YVC1 (Calcium channel YVC1) in Saccharomyces cerevisiae

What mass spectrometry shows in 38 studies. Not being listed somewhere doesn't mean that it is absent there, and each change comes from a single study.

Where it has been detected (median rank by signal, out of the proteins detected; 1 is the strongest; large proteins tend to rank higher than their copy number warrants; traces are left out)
meiotic cells	rank 1800 of 2600 (1 study)
cultured cells	rank 2300 of 3800 (23 studies, middle half 2000 to 2400)

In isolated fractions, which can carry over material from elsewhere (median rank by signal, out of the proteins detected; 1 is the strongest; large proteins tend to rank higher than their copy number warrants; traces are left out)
cultured cells, vacuolar membrane	rank 72 of 2600 (1 study)
cultured cells, vacuoles	rank 260 of 1600 (4 studies, 220 to 450)
cultured cells, 6,000 g pellet	rank 590 of 4000 (1 study)
cultured cells, ER membranes, Elo3 immunoisolation	rank 520 of 2100 (1 study)
cultured cells, ER membranes, Rtn1 immunoisolation	rank 560 of 2300 (1 study)
cultured cells, 12,000 g pellet	rank 860 of 3600 (1 study)

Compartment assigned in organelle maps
vacuole	yeast cells

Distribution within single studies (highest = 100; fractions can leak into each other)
fractions of cultured cells: carbonate-washed membranes 100, ER membranes, Rtn1 immunoisolation 76, crude membranes 45, whole 13
fractions of cultured cells: 6,000 g pellet 100, 12,000 g pellet 46, 3,000 g pellet 42, 1,000 g pellet 31, down to 78,000 g pellet 1

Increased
tunicamycin (4 h) vs untreated, in rpn4 deletion cells, in wild-type Saccharomyces cerevisiae cells grown in SCD medium: 1.6× (n=4)
10 h vs 0 h in sporulation medium, in diploid SK1 budding yeast cells: 1.9× (n=3)

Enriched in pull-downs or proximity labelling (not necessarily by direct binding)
intermembrane space APEX vs no APEX, wild type, in streptavidin pull-downs of biotinylated proteins from isolated mitochondria of Saccharomyces cerevisiae: quantified only in WT IMS-APEX (n=4)

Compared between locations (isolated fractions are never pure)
Elo3-isolated ER membranes vs whole cell lysate, in Saccharomyces cerevisiae cells expressing Elo3 bait grown in SCD complete medium: 18× higher (n=3)
Rtn1-isolated ER membranes vs whole cell lysate, in Saccharomyces cerevisiae cells expressing Rtn1 bait grown in SCD complete medium: 15× higher (n=3)

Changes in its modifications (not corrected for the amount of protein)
S3 phosphorylation (Q12324): rim15 deletion vs wild type, both treated with rapamycin for 1 h, in Saccharomyces cerevisiae cells grown in synthetic dextrose complete medium: 2.4× higher (n=3)
S3 phosphorylation (Q12324): nitrogen starvation vs exponential growth, wild type, in Saccharomyces cerevisiae wild-type cells grown in synthetic dextrose complete medium: 2.5× higher (n=6)
T603 phosphorylation (Q12324): 8 days of starvation vs exponential growth, both untreated, in Saccharomyces cerevisiae cells grown in SD medium: quantified only in day 8 untreated (n=3)
T636 phosphorylation (Q12324): starvation vs exponential growth, in Saccharomyces cerevisiae BY4741 cells: 2.4× higher (n=2)